Title: Drosophila melanogaster Lk6, non-specific serine/threonine protein kinase

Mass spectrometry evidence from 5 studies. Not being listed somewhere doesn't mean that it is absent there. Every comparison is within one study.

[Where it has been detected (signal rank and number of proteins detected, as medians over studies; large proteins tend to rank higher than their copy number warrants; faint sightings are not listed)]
S2R+ cells | rank 2600 of 4200 (1 study)

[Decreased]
dissected guts of adult female Drosophila melanogaster; P. entomophila infection (16 h) vs uninfected: 1.6× (n=5)

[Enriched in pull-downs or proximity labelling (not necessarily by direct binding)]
anti-GFP pull-downs from ovaries of transgenic Drosophila melanogaster flies; Hrp48-GFP pull-down vs GFP alone: quantified only in Hrp48 (n=3)
anti-GFP pull-downs from ovaries of transgenic Drosophila melanogaster flies; Vasa-GFP pull-down vs GFP alone: quantified only in Vasa (n=3)
oligo-dT polyA+ RNA pull-downs from Drosophila S2 cells; UV crosslinked vs non-crosslinked: 10× (n=3)
anti-GFP pull-downs from salivary glands of third instar Drosophila melanogaster larvae; MIM-Emerald pull-down vs yw control pull-down: 4.5× (n=4)